Sus scrofa CFP – Complement factor properdin

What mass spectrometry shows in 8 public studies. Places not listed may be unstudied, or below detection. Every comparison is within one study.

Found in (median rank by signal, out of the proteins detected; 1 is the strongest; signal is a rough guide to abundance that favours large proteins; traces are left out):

- glomerulus [rank 200 of 1400 (1 study)]
- blood plasma [rank 180 of 1000 (1 study)]
- blood serum [rank 170 of 320 (1 study)]
- cerebrospinal fluid [rank 440 of 740 (1 study)]
- lung [rank 2900 of 6100 (1 study)]
- right atrium [rank 2700 of 5200 (1 study)]
- left ventricle [rank 3400 of 5000 (1 study)]
- pancreatic ductal organoids [rank 5700 of 8300 (1 study)]

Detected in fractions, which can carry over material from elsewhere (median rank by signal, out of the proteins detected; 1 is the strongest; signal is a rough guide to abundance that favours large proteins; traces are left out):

- blood plasma, depleted of abundant proteins [rank 160 of 1100 (1 study)]

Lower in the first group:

- blood plasma of female Yorkshire pigs depleted of abundant proteins, 36 h into the experiment; abdominal sepsis with early APRV vs sham laparotomy: 1.7-fold (n=4)